== P4HB, Protein disulfide-isomerase, Homo sapiens (entries 1 to 268 of 1610) ==

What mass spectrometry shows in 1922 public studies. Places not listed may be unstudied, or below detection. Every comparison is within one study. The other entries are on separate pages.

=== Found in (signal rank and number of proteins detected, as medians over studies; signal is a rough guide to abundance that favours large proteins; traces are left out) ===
Mono-Mac-6 cells; no. 2 of 6000 (1 study)
SaOS-2 cells; no. 3 of 7000 (1 study)
MM6 cells; no. 3 of 5900 (1 study)
U1 cells (Homo sapiens with Human immunodeficiency virus 1); no. 5 of 6400 (1 study)
HepAD38 cells; no. 5 of 4400 (1 study)
PEO1 cells; no. 6 of 6300 (1 study)
valve interstitial cells; no. 7 of 7600 (1 study)
PL-21 cells; no. 7 of 5700 (1 study)
pericytes (Homo sapiens with Severe acute respiratory syndrome coronavirus 2); no. 8 of 6500 (1 study)
Huh7 cells (Homo sapiens with SARS coronavirus); no. 8 of 6500 (1 study)
low-density neutrophils; no. 6 of 3200 (1 study)
Hep3B2.1-7 cells; no. 9 of 6600 (1 study)
PLB-985 cells; no. 9 of 5900 (1 study)
OCI-AML2 cells; no. 8 of 5200 (2 studies, 7 to 10)
Huh7 cells (Homo sapiens with MERS coronavirus); no. 10 of 6900 (1 study)
liver spheroids; no. 8 of 3700 (2 studies, 3 to 12)
hepatic stellate cells; no. 10 of 6400 (1 study)
OCI cells; no. 7 of 2900 (1 study)
induced hepatocytes; no. 10 of 5900 (1 study)
HL-60 cells; no. 9 of 4600 (6 studies, 3 to 110)
astrocytes (Homo sapiens with Severe acute respiratory syndrome coronavirus 2); no. 10 of 5600 (1 study)
pericytes (Homo sapiens with Human immunodeficiency virus 1 with Severe acute respiratory syndrome coronavirus 2); no. 11 of 6500 (1 study)
HBLAK cells; no. 7 of 2400 (1 study)
choroid plexus organoids; no. 12 of 6300 (1 study)
OV231 cells; no. 13 of 7200 (1 study)
N/TERT-1 keratinocytes; no. 13 of 6900 (1 study)
pancreas; no. 8 of 2600 (7 studies, 5 to 76)
astrocytes (Homo sapiens with Human immunodeficiency virus 1 with Severe acute respiratory syndrome coronavirus 2); no. 12 of 5600 (1 study)
pericytes; no. 13 of 6500 (1 study)
chorionic villi; no. 6 of 1100 (2 studies, 5 to 6)
ML-2 cells; no. 13 of 5800 (1 study)
osteoblasts; no. 15 of 7100 (1 study)
SIG-M5 cells; no. 14 of 5800 (1 study)
exocrine pancreas; no. 14 of 5800 (2 studies, 13 to 15)
U-937 cells; no. 13 of 4900 (7 studies, 4 to 67)
pancreatic islets; no. 13 of 4700 (3 studies, 5 to 55)
fibroblasts (Homo sapiens with Human betaherpesvirus 5); no. 16 of 6900 (1 study)
liver microtissues; no. 7 of 1300 (1 study)
CHME3 cells; no. 12 of 3800 (1 study)
EOL-1 cells; no. 15 of 5900 (1 study)
Huh7 cells (Homo sapiens with Severe acute respiratory syndrome coronavirus 2); no. 16 of 5900 (2 studies, 3 to 28)
iPSC-derived cardioids; no. 14 of 4600 (1 study)
cholangiocytes; no. 18 of 7500 (1 study)
OCI-AML3 cells; no. 14 of 4300 (3 studies, 8 to 61)
cultured adipocytes; no. 17 of 6000 (1 study)
BJ fibroblasts; no. 11 of 2500 (1 study)
bone marrow mesenchymal stem cells; no. 14 of 4000 (3 studies, 12 to 19)
SNU-423 cells; no. 18 of 6600 (1 study)
Kasumi-1 cells; no. 15 of 4500 (3 studies, 10 to 15)
differentiated neural progenitor cells; no. 18 of 5900 (1 study)
SGBS preadipocytes; no. 12 of 2600 (1 study)
granulosa cells; no. 15 of 4000 (4 studies, 4 to 32)
HepG2 cells; no. 18 of 5700 (22 studies, middle half 11 to 28)
THP-1 cells (Homo sapiens with Semliki Forest virus); no. 17 of 4900 (1 study)
TT cells; no. 22 of 8100 (1 study)
THP-1 macrophages (Homo sapiens with Vaccinia virus); no. 21 of 7200 (1 study)
MEL202 R625G-DEG cells; no. 22 of 7900 (1 study)
luminal progenitor cells; no. 19 of 5800 (1 study)
kidney tubular epithelial cells; no. 24 of 9200 (1 study)
HFF-1 cells (Homo sapiens with Human betaherpesvirus 5); no. 18 of 5100 (1 study)
THP-1 cells (Homo sapiens with Mycobacterium marinum); no. 14 of 3100 (1 study)
MCF7 and T47D cells; no. 22 of 7400 (1 study)
RPMI-8226 cells; no. 18 of 4900 (3 studies, 17 to 190)
SU.86.86 cells; no. 23 of 7900 (1 study)
myoblasts (Homo sapiens with Zika virus); no. 15 of 3300 (1 study)
exocrine pancreas parenchyma; no. 13 of 2500 (1 study)
metastatic pancreatic ductal adenocarcinoma tumor; no. 22 of 7000 (1 study)
proximal tubular epithelial cells; no. 21 of 6400 (1 study)
coronary artery smooth muscle cells; no. 16 of 3600 (2 studies, 14 to 18)
HFFF2 cells (Homo sapiens with Human betaherpesvirus 5); no. 22 of 6800 (1 study)
ovarian clear cell carcinoma cells; no. 21 of 6100 (1 study)
451Lu cells; no. 17 of 4000 (1 study)
HK-2 cells (Homo sapiens with Severe acute respiratory syndrome coronavirus 2); no. 18 of 4300 (1 study)
bone marrow plasma cells; no. 20 of 4900 (2 studies, 11 to 28)
DKFZ-BT66 cells; no. 21 of 5700 (1 study)
WM239A cells; no. 24 of 7200 (1 study)
HMC3 cells; no. 26 of 8100 (2 studies, 11 to 40)
1411H cells; no. 13 of 2100 (1 study)
osteosarcoma cells; no. 24 of 7100 (1 study)
MKL-1 cells (Homo sapiens with Merkel cell polyomavirus); no. 18 of 3900 (1 study)
liver sinusoidal endothelial cells; no. 24 of 6800 (1 study)
LNCaP AI cells; no. 25 of 6700 (1 study)
bone marrow mesenchymal stromal cells; no. 22 of 4800 (2 studies, 21 to 22)
SNU-C5 cells; no. 28 of 8000 (1 study)
SNU-C5 cells (Homo sapiens with Escherichia coli); no. 30 of 9100 (1 study)
Ewing sarcoma cells; no. 27 of 7300 (1 study)
fibroblasts (Homo sapiens with human cytomegalovirus); no. 26 of 6600 (1 study)
stem cell-derived islets; no. 22 of 4700 (1 study)
decidua; no. 14 of 1900 (1 study)
LS180 cells; no. 34 of 11000 (1 study)
pancreatic duct-like organoids; no. 24 of 5200 (2 studies, 21 to 26)
SK-MEL-28 cells; no. 28 of 7000 (2 studies, 24 to 32)
mesangial cells; no. 28 of 6800 (1 study)
SW1990 cells; no. 29 of 7000 (1 study)
mesenchymal stem cells; no. 24 of 4800 (4 studies, 13 to 32)
HFFF-TERT fibroblasts (Homo sapiens with Human betaherpesvirus 5); no. 29 of 7000 (2 studies, 25 to 33)
VM-Cub-1 cells; no. 17 of 2400 (1 study)
Calu-3 cells; no. 30 of 7400 (2 studies, 8 to 52)
OMM2.3 cells; no. 20 of 3300 (1 study)
hepatocytes; no. 21 of 3500 (7 studies, 8 to 48)
1321N1 cells; no. 37 of 11000 (1 study)
jejunal enterocytes; no. 28 of 6200 (1 study)
RMG-1 cells; no. 18 of 2500 (1 study)
1BR3-hTERT cells; no. 31 of 7400 (1 study)
bone marrow stromal stem cells; no. 22 of 3700 (1 study)
bone marrow leukemic blasts; no. 17 of 2200 (1 study)
KMS-34 cells; no. 25 of 4700 (1 study)
bone marrow stromal cells; no. 20 of 2800 (2 studies, 19 to 20)
pancreatic neuroendocrine neoplasm; no. 31 of 7000 (1 study)
Tig120 fibroblasts; no. 22 of 3500 (1 study)
THP-1 cells; no. 25 of 4400 (20 studies, middle half 15 to 37)
MRC-5 cells (Homo sapiens with Simian adenovirus Y25 with Severe acute respiratory syndrome coronavirus 2); no. 29 of 5900 (1 study)
SW1710 cells; no. 19 of 2500 (1 study)
HFFF-TERT fibroblasts; no. 32 of 6900 (2 studies, 23 to 40)
blood outgrowth endothelial cells; no. 35 of 8300 (1 study)
OKF6/TERT1 cells; no. 25 of 4100 (1 study)
HFFF-TERT fibroblasts (Homo sapiens with Vaccinia virus); no. 32 of 6900 (2 studies, 25 to 40)
iPSC-derived endothelial cells; no. 32 of 6700 (1 study)
H1792 cells; no. 21 of 2900 (1 study)
skin fibroblasts; no. 24 of 3900 (10 studies, middle half 20 to 28)
OCI-AML5 cells; no. 30 of 5900 (1 study)
NB4 cells; no. 28 of 4900 (2 studies, 20 to 35)
NUGC-4 cells; no. 19 of 2300 (1 study)
cultured cancer cells; no. 36 of 8300 (1 study)
testicular peritubular cells; no. 20 of 2600 (2 studies, 7 to 33)
myoblasts; no. 20 of 2700 (2 studies, 14 to 27)
SF188 cells; no. 21 of 2800 (1 study)
iPSC-derived astrocytes (Homo sapiens with JC polyomavirus); no. 35 of 7600 (1 study)
ileum; no. 24 of 3500 (1 study)
THP-1 macrophages; no. 23 of 3200 (11 studies, middle half 16 to 49)
synovial fibroblasts; no. 19 of 2200 (3 studies, 4 to 25)
C3A cells; no. 24 of 3400 (1 study)
gastric cancer cell lines; no. 36 of 7500 (1 study)
dermal fibroblasts; no. 30 of 5300 (10 studies, middle half 16 to 59)
CaOV3 cells; no. 30 of 5000 (1 study)
Huh-7 Lunet cells; no. 22 of 2700 (1 study)
dermal lymphatic endothelial cells; no. 29 of 4600 (1 study)
aortic endothelial cells; no. 34 of 6100 (2 studies, 15 to 52)
iPSC-derived astrocytes; no. 36 of 6800 (4 studies, 20 to 99)
K029A cells; no. 35 of 6600 (1 study)
ACH-3P cells; no. 22 of 2600 (1 study)
tumor-associated macrophages; no. 30 of 4700 (2 studies, 24 to 35)
cardiac fibroblasts; no. 24 of 3200 (2 studies, 23 to 26)
WI-38 cells; no. 22 of 2500 (1 study)
Hs 578T cells; no. 33 of 5600 (2 studies, 26 to 40)
HLE-B3 cells; no. 30 of 4600 (1 study)
liver endothelial cells; no. 41 of 8400 (1 study)
cardiac endothelial cells; no. 41 of 8400 (1 study)
cartilage chondrocytes; no. 25 of 3100 (1 study)
Huh7 cells; no. 36 of 6500 (14 studies, middle half 21 to 49)
SK-N-SH cells; no. 26 of 3300 (1 study)
giant cell tumor of bone cells; no. 38 of 7000 (1 study)
SK-N-SH cells (Homo sapiens with Severe acute respiratory syndrome coronavirus 2); no. 31 of 4600 (1 study)
myotubes; no. 23 of 2500 (3 studies, 23 to 26)
VL-17A cells; no. 36 of 6100 (1 study)
articular chondrocytes; no. 30 of 4000 (2 studies, 21 to 38)
cancer-associated fibroblasts; no. 38 of 6700 (2 studies, 22 to 55)
placenta; no. 19 of 1600 (3 studies, 7 to 47)
endometrial stromal cells; no. 17 of 1300 (1 study)
SKOV3-IP1 cells; no. 38 of 6300 (1 study)
cytotrophoblast progenitor cells; no. 26 of 2900 (1 study)
fibroblasts; no. 36 of 5700 (6 studies, 20 to 70)
HSMM-C3 cells; no. 31 of 4100 (1 study)
liver; no. 33 of 4700 (21 studies, middle half 18 to 52)
monocytes (Homo sapiens with Zika virus); no. 26 of 2800 (1 study)
bladder cancer cell lines; no. 34 of 4900 (1 study)
mammary epithelial and breast cancer cell lines; no. 32 of 4300 (1 study)
meibomian gland carcinoma cells; no. 30 of 3800 (1 study)
RERF-LC-KJ cells; no. 28 of 3300 (1 study)
monocyte-derived macrophages; no. 29 of 3400 (11 studies, middle half 24 to 61)
A-498 cells; no. 36 of 5300 (2 studies, 33 to 40)
low-grade serous ovarian carcinoma cell lines; no. 37 of 5500 (1 study)
iPSC-derived retinal pigment epithelium; no. 44 of 7600 (1 study)
GAMG cells; no. 42 of 7000 (2 studies, 34 to 51)
kidney endothelial cells; no. 47 of 8500 (1 study)
NCH82 cells; no. 26 of 2600 (1 study)
pancreatic stroma; no. 23 of 2000 (1 study)
SKM-1 cells; no. 40 of 6000 (1 study)
glioblastoma stem cells; no. 28 of 2900 (2 studies, 21 to 35)
MM.1S cells; no. 39 of 5600 (8 studies, middle half 25 to 44)
lung endothelial cells; no. 48 of 8500 (1 study)
MRC-5 cells; no. 31 of 3500 (3 studies, 28 to 32)
HCCLM3 cells; no. 40 of 5800 (1 study)
BJ-5ta cells; no. 42 of 6400 (1 study)
HFFF2 cells; no. 43 of 6700 (1 study)
MV4-11 cells; no. 42 of 6300 (6 studies, 4 to 140)
primary hepatocytes; no. 37 of 4900 (3 studies, 28 to 45)
cancer cell lines; no. 44 of 6900 (2 studies, 39 to 49)
SW1463 cells; no. 49 of 8600 (1 study)
enteroids; no. 42 of 6300 (1 study)
U251 cells; no. 39 of 5400 (3 studies, 27 to 150)
bronchial epithelial cells (Homo sapiens with Severe acute respiratory syndrome-related coronavirus); no. 39 of 5400 (1 study)
tumor; no. 42 of 6200 (1 study)
pancreatic tumor epithelium; no. 30 of 3200 (1 study)
AMO-1 cells; no. 34 of 3900 (2 studies, 33 to 34)
3D bone model; no. 31 of 3300 (1 study)
T47D cells; no. 35 of 4300 (8 studies, middle half 30 to 46)
ABC-1 cells; no. 31 of 3300 (1 study)
293T cells (Homo sapiens with Severe acute respiratory syndrome coronavirus 2); no. 47 of 7600 (1 study)
COR-L24 cells; no. 50 of 8500 (1 study)
brain microvascular endothelial cells; no. 38 of 4900 (5 studies, 34 to 66)
bronchial epithelial cells (Homo sapiens with Severe acute respiratory syndrome coronavirus 2); no. 40 of 5400 (1 study)
SK-N-SH cells (Homo sapiens with Japanese encephalitis virus); no. 31 of 3200 (1 study)
metastatic tumor; no. 25 of 2100 (1 study)
ARPE-19 cells; no. 46 of 6600 (2 studies, 24 to 67)
foreskin fibroblasts; no. 31 of 3000 (3 studies, 24 to 82)
RH36 cells; no. 37 of 4300 (1 study)
Caco-2 cells (Homo sapiens with Severe acute respiratory syndrome coronavirus 2); no. 40 of 5100 (4 studies, 18 to 45)
KYSE-270 cells; no. 52 of 8300 (1 study)
dental pulp stem cells; no. 38 of 4400 (1 study)
urothelial cells (Homo sapiens with BK polyomavirus); no. 50 of 7500 (1 study)
cervical squamous cell carcinoma cells; no. 46 of 6300 (1 study)
VCaP cells; no. 46 of 6300 (2 studies, 33 to 59)
HCT116 cells; no. 42 of 5100 (34 studies, middle half 29 to 56)
iPSC-derived neural cells; no. 53 of 8300 (1 study)
SK-N-SH cells (Homo sapiens with West Nile virus); no. 33 of 3200 (1 study)
iPSC-derived neuronal cells; no. 51 of 7600 (1 study)
GP2d cells; no. 46 of 6200 (1 study)
SD-1 cells; no. 45 of 5700 (1 study)
glioma stem cells; no. 50 of 7000 (3 studies, 23 to 71)
OE19 cells; no. 34 of 3200 (1 study)
coronary artery endothelial cells; no. 38 of 3900 (4 studies, 22 to 73)
hTERT-BJ-5ta fibroblasts; no. 29 of 2300 (1 study)
BPH1 cells; no. 24 of 1600 (1 study)
OVCAR-3 cells; no. 52 of 7300 (3 studies, 13 to 160)
intestinal epithelial cell monolayers; no. 45 of 5500 (1 study)
lentoid bodies; no. 57 of 8700 (1 study)
renal proximal tubular epithelial cells (Homo sapiens with BK polyomavirus); no. 53 of 7500 (1 study)
hepatocyte-like cells; no. 35 of 3300 (1 study)
T2 cells; no. 42 of 4700 (1 study)
BeWo b30 cells; no. 39 of 4000 (1 study)
intestinal organoid monolayers (Homo sapiens with microbial community); no. 49 of 6300 (1 study)
NCI-H660 cells; no. 60 of 9500 (1 study)
HFFF-TERT fibroblasts (Homo sapiens with human cytomegalovirus); no. 47 of 5800 (1 study)
hepatic progenitor cells; no. 36 of 3400 (1 study)
gingival epithelial cells; no. 21 of 1100 (1 study)
LNCaP cells; no. 44 of 5000 (8 studies, middle half 30 to 78)
PC-3 cells; no. 44 of 4900 (10 studies, middle half 32 to 61)
LN-229 cells; no. 28 of 2000 (2 studies)
ME-1 cells; no. 48 of 5800 (1 study)
renal proximal tubular epithelial cells; no. 55 of 7500 (1 study)
UPMM3 cells; no. 36 of 3200 (1 study)
HFF-1 cells (Homo sapiens with Monkeypox virus); no. 35 of 3000 (1 study)
trophectoderm stem cells; no. 35 of 3000 (1 study)
ERα-CALUX cells; no. 44 of 4700 (1 study)
N/TERT keratinocytes; no. 44 of 4700 (1 study)
H4 cells; no. 46 of 5100 (1 study)
HUVEC; no. 50 of 6000 (7 studies, 15 to 130)
Calu-3 cells (Homo sapiens with Severe acute respiratory syndrome coronavirus 2); no. 56 of 7400 (4 studies, 14 to 63)
vertebra; no. 49 of 5700 (1 study)
SW48 cells; no. 38 of 3400 (1 study)
nasal epithelium ALI culture (Homo sapiens with Severe acute respiratory syndrome coronavirus 2); no. 43 of 4300 (1 study)
pancreatic cancer cells; no. 52 of 6300 (3 studies, 21 to 210)
PNT1A cells; no. 48 of 5300 (1 study)
colorectal cancer organoids; no. 45 of 4600 (4 studies, 36 to 64)
SET-2 cells; no. 51 of 5900 (1 study)
UT-7 cells; no. 51 of 5900 (1 study)
urothelial cells; no. 58 of 7500 (1 study)
BT-549 cells; no. 52 of 5900 (4 studies, 31 to 130)
AC16 cells (Homo sapiens with Severe acute respiratory syndrome coronavirus 2); no. 45 of 4400 (1 study)
breast cell lines; no. 33 of 2300 (1 study)
pancreatic stellate cells; no. 35 of 2600 (2 studies, 33 to 37)
placenta barrier model; no. 58 of 7000 (1 study)
ovarian carcinoma; no. 46 of 4400 (1 study)
tumor pericytes; no. 52 of 5600 (1 study)
prostate cancer cells; no. 47 of 4500 (4 studies, 20 to 150)
Caki-2 cells; no. 32 of 2100 (2 studies)
SNU-387 cells; no. 56 of 6300 (2 studies, 39 to 73)